ALDH1L2, 10-formyltetrahydrofolate dehydrogenase, Gallus gallus [F1P130]

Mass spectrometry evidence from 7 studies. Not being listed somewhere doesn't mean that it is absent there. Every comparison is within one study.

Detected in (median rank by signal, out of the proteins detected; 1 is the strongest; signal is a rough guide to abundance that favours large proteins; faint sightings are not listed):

- breast muscle [rank 320 of 1300 (1 study)]
- skeletal muscle [rank 300 of 1000 (1 study)]
- embryonic fibroblasts [rank 870 of 2300 (1 study)]
- brain [rank 2200 of 6300 (1 study)]
- chondrogenic micromass culture [rank 2300 of 5900 (1 study)]

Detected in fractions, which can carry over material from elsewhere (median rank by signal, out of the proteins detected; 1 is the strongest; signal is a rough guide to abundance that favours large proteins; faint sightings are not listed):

- pectoralis major muscle, sarcoplasmic reticulum [rank 360 of 1700 (1 study)]

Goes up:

- day 15 vs day 1 of chondrogenic culture [chondrogenic micromass cultures from chicken embryonic limb bud chondroprogenitor cells]: 6.1-fold (n=3)
- day 6 vs day 1 of chondrogenic culture [chondrogenic micromass cultures from chicken embryonic limb bud chondroprogenitor cells]: 2.4-fold (n=3)

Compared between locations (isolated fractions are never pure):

- migrasomes (trypsin) vs cell body [Gallus gallus embryo cells]: 2-fold higher (n=2)